Title: Polar metabolites of the medulla oblongata in 92-week-old C57BL/6N mice (HILIC, negative ion mode)

Medulla was dissected from the hindbrain of old male and female C57BL/6N mice that had been perfused with saline. Any remaining spinal cord was trimmed away. Polar extracts were profiled by hydrophilic-interaction liquid chromatography coupled to negative-mode electrospray mass spectrometry as part of a regional brain metabolome atlas.

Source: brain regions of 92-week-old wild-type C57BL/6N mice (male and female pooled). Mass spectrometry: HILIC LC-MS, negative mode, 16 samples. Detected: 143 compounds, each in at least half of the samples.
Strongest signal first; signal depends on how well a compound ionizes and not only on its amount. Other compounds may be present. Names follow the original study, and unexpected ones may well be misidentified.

  Glutamic acid
  Aspartic acid
  Hypoxanthine
  myo-Inositol
  Inosine
  Uridine
  Pyroglutamic acid
  Inositol
  Adenine
  Arginine
  N-Acetylaspartic acid
  Anserine
  3'-AMP
  Uracil
  Pyruvic acid
  Hexose phosphate
  gamma-Glutamylglutamic acid
  Guanosine
  Ala-Thr
  2-Hydroxyglutaric acid
  Pimelic acid
  Azelaic acid
  Cystine
  Glycerol 3-phosphate
  Thr-Ala
  Alanyl-Glutamic acid
  Cystathionine
  Glyceraldehyde
  Allantoin
  UDP-N-acetylglucosamine
  3-Methyladipic acid
  N-Acetylneuraminic acid
  2-Hydroxyisobutyric acid
  Adipic acid
  Sebacic acid
  Histidine
  UMP
  Suberic acid
  gamma-Glutamylglutamine
  Creatinine
  Sorbitol
  4-Ketopimelic acid
  Phenylalanine
  Guanine
  FA 22:6
  UDP-glucose
  Dehydroascorbic acid
  Hexadecanedioic acid
  Undecanedioic acid
  Ser-Gly
  4-Hydroxyphenyllactic acid
  Cholesterol sulfate
  Saccharopine
  Arabitol
  Methionine sulfoxide
  3-Hydroxyvaleric acid
  Val-Ser
  Norleucine
  N-Acetylglucosamine 6-phosphate
  Trehalose
  Benzoic acid
  Tetradecanedioic acid
  Gly-Asp
  Ser-Thr
  Orotic acid
  Tryptophan
  6-Hydroxycaproic acid
  Sorbose
  Fucose 1-phosphate
  2-Hydroxystearic acid
  Maleic acid
  Ala-Asp
  Propionic acid
  Asp-Asp
  Dodecanedioic acid
  Citramalic acid
  Octadecanedioic acid
  2'-Deoxyuridine
  Ala-Ala
  Mannose
  Valyl-Threonine
  Ser-Val
  4-Hydroxybenzoic acid
  10-Hydroxydecanoic acid
  3-Hydroxydodecanoic acid
  Pro-Ser
  Hydroxypalmitic acid
  N-Acetylgalactosaminitol
  ADP-ribose  found in 14 of 16
  Pseudouridine
  N6-Acetyllysine
  2-Isopropylmalic acid
  Glu-Thr
  Thr-Asp
  Thymidine
  N-Acetylcarnosine
  Val-Glu
  Phosphotyrosine
  Arabinonic acid
  N-Acetylglucosaminylasparagine
  Benzyl acetate
  Cysteic acid
  S-Sulfocysteine
  Traumatic acid
  Dinorprostaglandin E1
  12,13-EpOME
  Ascorbic acid
  Psicose
  Glycyl-Valine
  N-Acetylcysteine
  Hypotaurine
  Lactitol
  Ethylmalonic acid
  Ile-Leu
  Purine
  Salicyl alcohol
  Homogentisic acid
  Glyceric acid
  N-Isobutyrylglycine
  Glucuronic acid
  Prostaglandin F2beta
  Palmitic acid
  Oleic acid
  N-Acetylglutamic acid
  Cellobiose
  Leu-Gln
  Valyl-Asparagine
  Mucic acid
  Carnosine
  4-Hydroxy-6-methyl-2-pyrone
  Indoxyl sulfate
  N-Acetylhistidine
  5-HETE
  Ferulic acid
  9-HpODE
  Cytidine
  NAD+  found in 14 of 16
  5-Hydroxyisophthalic acid  found in 15 of 16
  Methylcatechol
  2-Phosphoglyceric acid  found in 14 of 16
  13,14-Dihydro-15-keto-PGE2  found in 14 of 16
  gamma-Glutamyltyrosine  found in 9 of 16
  Hexanoylglycine

Glutamate leads, followed by aspartate, hypoxanthine, myo-inositol and inosine, which is a typical profile for brain tissue. Cystathionine, an intermediate of the transsulfuration pathway that makes cysteine from methionine, ranks among the more prominent minor metabolites. Inosine and hypoxanthine accumulate from ATP breakdown after death, so their levels partly reflect tissue handling.